Extracellular vesicles from human endothelial cells overexpressing ELTD1 versus empty-vector controls

ELTD1 (ADGRL4) is an adhesion G protein-coupled receptor of endothelial cells that is involved in angiogenesis. It cleaves itself at its GAIN domain, and its extracellular domain stays non-covalently bound at the cell surface. Human endothelial cells (HUVEC or HMEC-1) were transduced with a lentivirus carrying codon-optimised ELTD1 or with the empty vector. Vesicles were then isolated from their culture media by ultracentrifugation.

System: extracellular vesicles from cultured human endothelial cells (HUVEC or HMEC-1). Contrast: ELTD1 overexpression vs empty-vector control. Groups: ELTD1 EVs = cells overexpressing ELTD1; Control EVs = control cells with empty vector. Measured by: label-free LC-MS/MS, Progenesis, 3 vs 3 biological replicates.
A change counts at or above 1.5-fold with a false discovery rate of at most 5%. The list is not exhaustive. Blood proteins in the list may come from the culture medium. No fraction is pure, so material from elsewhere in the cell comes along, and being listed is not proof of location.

Of 1104 proteins compared, 1 was higher and none lower in “ELTD1 EVs” than in “Control EVs”.

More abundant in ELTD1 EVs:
- ADGRL4 (Adhesion G protein-coupled receptor L4)	14x, 3/3 agree

ELTD1 itself rises; it is the product of the transgene, and this confirms that it is incorporated into the vesicles. The study reports that the peptides detected come only from the extracellular domain, which suggests that the shed ectodomain travels with the vesicles and the membrane-spanning part does not.